## Tmem71 Transmembrane protein 71 in Mus musculus

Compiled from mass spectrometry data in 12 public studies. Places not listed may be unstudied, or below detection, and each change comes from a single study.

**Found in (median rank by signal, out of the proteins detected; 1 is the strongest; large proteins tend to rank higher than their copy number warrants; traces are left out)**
blood basophils: no. 1500 of 3700 (1 study)
T cells: no. 2400 of 4000 (1 study)
CD4+ T cells: no. 3600 of 7400 (3 studies, 2800 to 4600)
bone marrow neutrophils: no. 2800 of 4200 (1 study)
naive CD8+ T cells: no. 3000 of 4700 (2 studies, 2900 to 3000)
Hepa 1-6 cells: no. 4300 of 7800 (1 study)
blood myeloid cells: no. 3900 of 6000 (1 study)

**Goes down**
activated vs naive, in primary B cells from mouse lymph nodes: quantified only in Naive (n=3)
LPS and IL-4 (24 h) vs naive, in CD19+ B cells sorted from lymph nodes of adult C57BL/6 mice: 4.4-fold (n=3)
anti-CD40 (40 h) vs naive, in B cells purified from lymph nodes of adult C57BL/6 mice: 3.8-fold (n=3)
anti-CD40 + IL-4 (40 h) vs naive, in B cells purified from lymph nodes of adult C57BL/6 mice: quantified only in naive (n=3)
anti-IgM (40 h) vs naive, in B cells purified from lymph nodes of adult C57BL/6 mice: quantified only in naive (n=3)
anti-IgM + anti-CD40 (40 h) vs naive, in B cells purified from lymph nodes of adult C57BL/6 mice: quantified only in naive (n=3); this study has 2 more such comparisons
CD3/CD28 activation for 24 h vs non-stimulated, empty vector, in primary CD4+ T cells from mice transduced with an empty vector: 2.1-fold (n=4)
CD3/CD28 activation for 48 h vs non-stimulated, empty vector, in primary CD4+ T cells from mice transduced with an empty vector: 3.3-fold (n=4)
CD3/CD28 stimulation for 48 h vs not stimulated, Foxk1 knockout, in CD8+ T cells from wild-type mice: 15-fold (n=4)